== Tc00.1047053510821.60, Ribonucleoprotein p18, mitochondrial, putative in Trypanosoma cruzi ==

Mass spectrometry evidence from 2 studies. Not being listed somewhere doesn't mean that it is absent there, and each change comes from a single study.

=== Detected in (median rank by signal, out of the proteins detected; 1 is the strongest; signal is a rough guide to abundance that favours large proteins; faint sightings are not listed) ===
* cultured cells | rank 58 of 1900 (1 study)
* cultured cells | rank 160 of 1900 (1 study)
* epimastigotes | rank 360 of 7500 (1 study)
* trypomastigotes | rank 410 of 3400 (1 study)
* amastigotes | rank 480 of 4700 (1 study)